SMB domain-containing protein (TINAGL1) in Gallus gallus

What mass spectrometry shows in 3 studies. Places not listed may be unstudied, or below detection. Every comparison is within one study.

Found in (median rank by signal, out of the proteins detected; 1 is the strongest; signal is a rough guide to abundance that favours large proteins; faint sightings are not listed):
- bursa of Fabricius (Gallus gallus with Reticuloendotheliosis virus) [#2200 of 5600 (1 study)]
- liver [#3500 of 5300 (1 study)]

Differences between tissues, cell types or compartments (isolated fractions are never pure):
- migrasomes (collagen) vs cell body, in Gallus gallus embryo cells: 2.3× higher (n=3)
- migrasomes (trypsin) vs cell body, in Gallus gallus embryo cells: 1.9× higher (n=2)